== slc25a12 (Calcium-binding mitochondrial carrier protein Aralar1), Danio rerio ==

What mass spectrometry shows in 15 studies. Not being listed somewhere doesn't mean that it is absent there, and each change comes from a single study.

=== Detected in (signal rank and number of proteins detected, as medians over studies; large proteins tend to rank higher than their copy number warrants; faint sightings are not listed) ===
- ventricle  #79 of 5000 (1 study)
- atrium  #100 of 5300 (1 study)
- sperm  #130 of 4700 (1 study)
- PAC2 cells  #230 of 6400 (1 study)
- heart ventricle  #88 of 440 (1 study)
- larval trunk  #420 of 5700 (1 study)
- heart atrium  #210 of 830 (1 study)
- larva  #530 of 3700 (2 studies, 320 to 750)
- gastrointestinal tract  #440 of 1700 (1 study)
- testis  #380 of 1100 (1 study)
- embryo  #530 of 1500 (1 study)
- medulla oblongata  #340 of 580 (1 study)
- tectum and habenula  #400 of 720 (1 study)
- telencephalon  #420 of 700 (1 study)
- eye  #850 of 2700 (1 study)
- liver  #1800 of 5200 (1 study)

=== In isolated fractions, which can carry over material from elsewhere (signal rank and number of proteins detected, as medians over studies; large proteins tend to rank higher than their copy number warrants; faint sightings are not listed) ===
- skeletal muscle, mitochondria  #54 of 1100 (1 study)
- retina photoreceptors, outer segments  #57 of 1000 (1 study)
- heart ventricle, half-decellularized extracellular matrix  #76 of 370 (1 study)
- heart ventricle, decellularized extracellular matrix  #77 of 360 (1 study)